Title: Proteasome subunit alpha type (psma1.L), Xenopus laevis [Q58E21]

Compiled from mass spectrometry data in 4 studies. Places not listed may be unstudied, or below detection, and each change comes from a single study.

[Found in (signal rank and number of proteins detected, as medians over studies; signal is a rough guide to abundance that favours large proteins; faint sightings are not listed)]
- blastomeres  no. 7 of 100 (1 study)
- animal cap blastomeres  no. 420 of 740 (1 study)

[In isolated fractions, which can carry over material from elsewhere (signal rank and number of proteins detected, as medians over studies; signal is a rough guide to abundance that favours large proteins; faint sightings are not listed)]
- egg extract, sucrose gradient fraction  no. 14 of 2000 (1 study)
- D11 blastomere, aspirated subcellular portion  no. 270 of 1200 (1 study)